# OJ1135_F06.5 (DNA/RNA-binding protein Alba-like domain-containing protein) in Oryza sativa

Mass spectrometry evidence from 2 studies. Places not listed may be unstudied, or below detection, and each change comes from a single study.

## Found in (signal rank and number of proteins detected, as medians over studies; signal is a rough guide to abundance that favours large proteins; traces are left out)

seed | #1400 of 6000 (1 study)
leaf | #3200 of 7700 (2 studies, 2800 to 3600)

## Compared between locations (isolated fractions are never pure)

Oryza sativa | seed vs leaf | 2.5x higher (n=3)